**At2g03690, Ubiquinone biosynthesis protein COQ4 homolog, mitochondrial, Arabidopsis thaliana**

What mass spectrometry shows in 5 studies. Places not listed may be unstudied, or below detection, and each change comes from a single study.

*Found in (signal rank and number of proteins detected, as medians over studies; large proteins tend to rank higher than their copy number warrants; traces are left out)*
* seed [rank 2700 of 7800 (1 study)]

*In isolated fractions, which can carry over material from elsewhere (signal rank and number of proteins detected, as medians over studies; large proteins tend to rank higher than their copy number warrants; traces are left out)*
* seed, polysomes [rank 1800 of 6400 (1 study)]

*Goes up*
* imbibed (48 h) vs after-ripened seeds, monosomal fraction [seeds of Arabidopsis thaliana accession Cvi-0]: 3.6-fold (n=3)
* lon1-1 mutant vs wild type Col-0 [8-day-old dark-grown seedlings of Arabidopsis thaliana]: 2.5-fold (n=3)
* nitrogen starvation vs control with nitrogen [Arabidopsis thaliana Col-0 plants]: 2.1-fold (n=4)

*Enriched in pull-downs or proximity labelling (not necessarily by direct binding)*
* AHA-labelled click enrichment vs no-AHA control [click-enriched newly synthesized proteins from Arabidopsis thaliana seedlings]: 3-fold (n=4)